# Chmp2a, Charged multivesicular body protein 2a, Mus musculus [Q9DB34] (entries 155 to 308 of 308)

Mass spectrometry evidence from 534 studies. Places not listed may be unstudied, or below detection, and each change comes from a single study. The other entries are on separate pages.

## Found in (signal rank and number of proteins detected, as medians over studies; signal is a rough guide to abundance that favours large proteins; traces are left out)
• small intestine epithelium  rank 2200 of 4900 (1 study)
• LM3 cells  rank 2400 of 5800 (1 study)
• NIH-3T3 cells  rank 2300 of 5300 (6 studies, 1400 to 2900)
• lung fibroblasts  rank 2700 of 7100 (1 study)
• left ventricle  rank 2200 of 4900 (4 studies, 1600 to 2500)
• N9 microglia  rank 2500 of 6300 (1 study)
• Hoxb8-FL cells  rank 1600 of 2600 (1 study)
• calvaria  rank 2200 of 4600 (1 study)
• peritoneal macrophages  rank 2700 of 6800 (1 study)
• cortical thymic epithelial cells  rank 1800 of 2900 (1 study)
• mIMCD3 cells  rank 2400 of 5400 (1 study)
• Neuro-2a cells  rank 2700 of 6900 (3 studies, 2000 to 2800)
• ovary  rank 2700 of 6900 (2 studies, 2100 to 3400)
• pulmonary artery smooth muscle cells  rank 1600 of 2200 (1 study)
• B16 cells  rank 2500 of 5600 (1 study)
• submandibular gland  rank 2000 of 3900 (1 study)
• Hepa 1-6 cells  rank 2600 of 6100 (2 studies, 2200 to 3000)
• brain endothelial cells  rank 2300 of 4900 (4 studies, 810 to 3500)
• muscle stem cells  rank 2600 of 5900 (2 studies, 2500 to 2700)
• colon (Mus musculus with Citrobacter rodentium)  rank 2300 of 4700 (1 study)
• superior mesenteric artery  rank 1700 of 2400 (1 study)
• lung neutrophils  rank 2100 of 4000 (2 studies, 1600 to 2600)
• immortalized macrophages  rank 2400 of 4900 (1 study)
• cortical cultures  rank 2200 of 4200 (1 study)
• activated CD4+ T cells  rank 2300 of 4600 (2 studies, 1800 to 2800)
• hippocampal neurons  rank 2900 of 7300 (2 studies, 2100 to 3700)
• brown adipose tissue  rank 2500 of 5300 (6 studies, 1800 to 4200)
• spinal cord neural stem cells  rank 2500 of 5400 (1 study)
• Hoxb8 progenitor cells  rank 2400 of 4800 (1 study)
• diaphragm  rank 2700 of 6100 (1 study)
• lymph node T cells  rank 2900 of 7000 (1 study)
• primary hepatocytes  rank 2500 of 4900 (2 studies, 1800 to 3100)
• AML12 cells  rank 2200 of 4100 (3 studies, 1200 to 2500)
• colon epithelial cells  rank 2900 of 6800 (3 studies, 2600 to 3000)
• gastruloids  rank 2500 of 5000 (1 study)
• peritoneal exudate cells  rank 2500 of 4700 (1 study)
• distal colon  rank 2800 of 6000 (1 study)
• prefrontal cortex  rank 2800 of 6200 (3 studies, 1700 to 3400)
• pancreatic islets  rank 3100 of 7200 (4 studies, 2100 to 3200)
• calvarial osteoblasts  rank 2500 of 4800 (1 study)
• proximal colon  rank 2800 of 5900 (1 study)
• CLU177 cells  rank 2400 of 4100 (1 study)
• neural stem cells  rank 3000 of 6500 (2 studies, 2700 to 3200)
• hypothalamus  rank 2900 of 6300 (5 studies, 1600 to 3600)
• small intestine  rank 2900 of 6000 (2 studies, 2300 to 3400)
• cortical cultures (Mus musculus with Human alphaherpesvirus 1)  rank 2400 of 4100 (1 study)
• adipose tissue  rank 3100 of 6500 (1 study)
• AML cells  rank 2900 of 5600 (1 study)
• cerebral cortex  rank 3100 of 6500 (10 studies, middle half 2100 to 3200)
• B cells  rank 3100 of 6800 (2 studies, 2400 to 3900)
• iKras PDAC cells  rank 2800 of 5100 (1 study)
• MutuDC cells  rank 2800 of 5200 (1 study)
• glomerular endothelial cells  rank 2500 of 4000 (1 study)
• activated B cells  rank 3400 of 7800 (2 studies, 1900 to 5000)
• spermatocytes  rank 3300 of 7000 (1 study)
• fibroblasts  rank 3100 of 6400 (2 studies, 3000 to 3200)
• MEF cells  rank 2800 of 5100 (1 study)
• podocytes  rank 2400 of 3500 (1 study)
• colon epithelium (Mus musculus with Citrobacter rodentium)  rank 3200 of 6300 (1 study)
• pancreatic cancer cells  rank 3400 of 7100 (1 study)
• astrocytes  rank 3200 of 6200 (1 study)
• forepaw  rank 2400 of 3500 (1 study)
• pericytes  rank 2900 of 5000 (1 study)
• hepatocytes  rank 3500 of 7100 (2 studies, 3000 to 4000)
• embryonic cerebral cortex  rank 3300 of 6200 (2 studies, 2900 to 3700)
• kidney medullary cells  rank 2700 of 4200 (1 study)
• Ba/F3 cells  rank 3100 of 5300 (2 studies, 2700 to 3500)
• mammary xenograft tumor (Homo sapiens with Mus musculus)  rank 3800 of 8100 (1 study)
• nucleus accumbens  rank 3200 of 5400 (1 study)
• T-cell blasts  rank 2800 of 4100 (1 study)
• large intestine  rank 3800 of 7300 (1 study)
• activated splenocytes  rank 3200 of 5000 (1 study)
• primary myoblasts  rank 3500 of 6000 (1 study)
• glomeruli  rank 4500 of 9700 (1 study)
• cortical GFP-negative cells  rank 3200 of 4700 (1 study)
• small cell lung cancer cells  rank 3600 of 5700 (1 study)
• somites  rank 4100 of 7500 (1 study)
• liver sinusoidal endothelial cells  rank 3800 of 6500 (1 study)
• E0771 cells  rank 3700 of 6000 (1 study)
• ML-1 cells  rank 4100 of 7100 (1 study)
• IMG microglial cells  rank 4300 of 7700 (2 studies)
• gonadal adipose tissue  rank 3900 of 6400 (1 study)
• skin fibroblasts  rank 3700 of 5400 (1 study)
• LLC cells  rank 3700 of 5500 (1 study)
• posterior presomitic mesoderm  rank 4300 of 7400 (1 study)
• anterior presomitic mesoderm  rank 4400 of 7500 (1 study)
• embryo head  rank 4600 of 7400 (1 study)
• blood progenitor cells  rank 5000 of 8300 (1 study)
• hepatoma cells  rank 5300 of 8600 (1 study)

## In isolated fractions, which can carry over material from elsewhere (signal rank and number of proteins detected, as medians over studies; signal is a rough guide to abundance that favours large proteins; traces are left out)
• T-cell blasts, exosomes  rank 290 of 3100 (1 study)
• blood plasma, extracellular vesicles  rank 270 of 1500 (1 study)
• T-cell blasts, T-cell immunological synaptosomes  rank 430 of 3300 (1 study)
• dermal microvascular endothelial cells, extracellular vesicles  rank 450 of 3300 (1 study)
• B16-F1R2 cells, extracellular vesicles  rank 320 of 1500 (1 study)
• cytotoxic T cells, extracellular vesicles  rank 340 of 1500 (1 study)
• B16-F10 cells, extracellular vesicles  rank 390 of 1500 (1 study)
• bone marrow-derived macrophages, phagosomes  rank 460 of 2100 (1 study)
• bone marrow-derived dendritic cells, phagosomes  rank 570 of 2300 (1 study)
• MH-S cells, extracellular vesicles  rank 780 of 4300 (1 study)
• stem cells, chromatin  rank 810 of 4300 (1 study)
• bone marrow, membranes  rank 1200 of 8500 (1 study)
• liver, post-nuclear supernatant  rank 860 of 3800 (1 study)
• bone marrow neutrophils, neutrophil extracellular traps  rank 1200 of 4600 (1 study)
• brain and spinal cord, myelin  rank 1200 of 4400 (1 study)
• small intestinal epithelial cells, cytosol  rank 1300 of 4900 (1 study)
• bone marrow, cytoplasm  rank 1700 of 7300 (1 study)
• bone marrow neutrophils, neutrophil extracellular traps (Mus musculus with SFTS virus)  rank 1300 of 4200 (1 study)
• embryonic stem cells, chromatin  rank 1800 of 7900 (1 study)
• brain microvessels, microvascular fragments  rank 2000 of 9100 (1 study)

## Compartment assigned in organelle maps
• endoplasmic reticulum (UniProt gives late endosome membrane and cytoplasm)  cortical neurons, primary neurons
• cytoplasm  liver

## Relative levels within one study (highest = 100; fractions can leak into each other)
• left ventricle 100, right ventricle 85, right atrium 51, left atrium 31
• fractions of neural stem cells: whole 100, nucleus 88, cytosol 38
• fractions of 4T1 cells: small extracellular vesicles 100, motile vesicles 31, large extracellular vesicles 22, blebbisomes 20, down to 2800 g pellet 16

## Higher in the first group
• primary B cells from mouse lymph nodes, activated in culture; rapamycin vs no rapamycin, both with anti-IgM + anti-CD40 + IL-4: 1.7-fold (n=3)
• membrane fraction of bone marrow cells from INR leukemic mice co-cultured with bone marrow endothelial cells; Compound 27 Elovl1 inhibitor (7 days) vs vehicle: 1.5-fold (n=3)
• mouse embryonic fibroblasts and early iPSC colonies during reprogramming with Yamanaka factors; day 3 vs day 0 of reprogramming, wild-type: 1.6-fold (n=3)
• heart tissue of mice; heterozygous Chchd10 mutant knock-in vs wild type: 1.4-fold (n=4)
• neutrophils differentiated from mouse Hoxb8 cells for 4 days vs mouse Hoxb8 cell-derived progenitors, before differentiation; day 4 neutrophils vs day 0 progenitors, control cells: 2.3-fold (n=3)
• mouse macrophages in culture; Neisseria OMVs (50 µg/mL, 24 h) vs PBS: 1.7-fold (n=3)
• macrophages differentiated in culture from mouse Hoxb8 progenitors with M-CSF; poly(I:C) (10 µg/ml, 24 h) vs untrained: 1.8-fold (n=4)
• neocortex lysate of CD-1 mice; E15.5 vs E14: 2.2-fold (n=3)
• primary hepatocytes isolated from liver of adult male C57BL/6NTac mice and 2D-cultured vs liver of adult male C57BL/6NTac mice; 24 h 2D culture of primary hepatocytes vs whole liver: quantified only in Cultured 24 h (n=8)
• right ventricle of adult mice; chronic hypoxia vs standard chow diet (normoxia): 1.8-fold (n=4)
• sorted male germ cells from mouse testis; round spermatids vs late diplotene spermatocytes: 1.7-fold (n=3)
• sorted male germ cells from mouse testis; early diplotene vs late pachytene spermatocytes: 1.6-fold (n=3)

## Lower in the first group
• blastocysts from C57BL/6J female x PWK/PhJ male mice, cultured in vitro from 8-cell embryos vs full-grown oocytes of C57BL/6J female mice; blastocyst vs full-grown oocyte: 1.6-fold (n=2)
• primary CD4+ T cells from mice transduced with an empty vector; CD3/CD28 activation for 48 h vs non-stimulated, empty vector: 1.6-fold (n=4)
• EpCAM+ colonic epithelial cells sorted from distal colon of C57BL/6 mice; wild-type C. rodentium-attached cells (6 dpi) vs uninfected: 1.4-fold (n=3)
• EpCAM+ colonic epithelial cells sorted from distal colon of C57BL/6 mice; C. rodentium-attached vs non-attached cells, wild-type infection at 6 dpi: 1.7-fold (n=3)
• EpCAM+ colonic epithelial cells sorted from distal colon of C57BL/6 mice; C. rodentium-attached vs non-attached cells, CRM12 infection at 6 dpi: 1.5-fold (n=3)
• immortalized mouse embryonic fibroblasts; Clpp knockout plus Lonp1 knockdown vs control: quantified only in control (n=3)
• immortalized mouse embryonic fibroblasts; Lonp1 siRNA knockdown vs non-targeting siRNA, both in Clpp knockout cells: quantified only in CLPP KO (n=3)
• mouse embryonic stem cell-derived gastruloids; 48 h vs 0 h: 1.8-fold (n=3)
• mouse embryonic stem cell-derived gastruloids; 72 h vs 0 h: 2.1-fold (n=3)
• mouse embryonic stem cell-derived gastruloids; 96 h vs 0 h: 2.2-fold (n=3)
• mouse embryonic stem cell-derived gastruloids; 120 h vs 0 h: 2.1-fold (n=3)
• allograft tumors of mouse melanoma cells grown in C57BL/6 mice; Ndufs4 knockout vs non-targeting control: 1.6-fold (n=4)
• mouse NIH-3T3 fibroblasts; valinomycin vs vehicle: quantified only in DMSO control (n=3)
• superior mesenteric artery of 14-week-old mice; smooth muscle-specific LRP1 knockout vs wild type: 1.6-fold (n=4)
• 24 h urine collections from adult LRP2(fl/fl);apoE-Cre mice; proximal tubule megalin deletion vs Cre-negative control, before cardiac arrest and CPR: 3.3-fold (n=2)

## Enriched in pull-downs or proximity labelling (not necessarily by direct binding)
• chromatin immunoprecipitates from formaldehyde-crosslinked lung of C57BL/6N mice; BMAL1 pull-down vs IgG control, ZT4: quantified only in BMAL1 ZT4 (n=3)
• chromatin immunoprecipitates from formaldehyde-crosslinked lung of C57BL/6N mice; CLOCK pull-down vs IgG control, ZT4: quantified only in CLOCK ZT4 (n=3)
• anti-DDX41 or IgG immunoprecipitates from mouse retina; anti-DDX41 pull-down from wild-type vs IgG control pull-down: 22-fold (n=4)

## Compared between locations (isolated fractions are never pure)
• extracellular vesicles from mouse 4T1 breast cancer cells; MoVes vs small EVs: 2.8-fold lower (n=3)
• FACS-sorted cells from mouse embryonic stem cell-derived gastruloids; BFP-positive vs reporter-negative cells: 1.8-fold lower (n=3)
• heart tissue of mice; left atrium vs left ventricle: 2.6-fold lower (n=3)
• Mus musculus; Lgr5-high cells vs Lgr5-low cells: 5.2-fold lower (n=12)
• mouse neural stem cells; nucleus vs cytosol: 2.3-fold higher (n=4)
• Mus musculus T-cell blasts; TIS vs parental cell lysate: 67-fold higher (n=3)
• Mus musculus T-cell blasts; exosomes vs parental cell lysate: 180-fold higher (n=3)
• Mus musculus T-cell blasts; TIS vs parental cell lysate: 59-fold higher (n=3)
• Mus musculus T-cell blasts; exosomes vs parental cell lysate: 23-fold higher (n=3)
• soleus muscle of mice, dissected into parts; tendon vs muscle-tendon junction: 1.9-fold lower (n=4)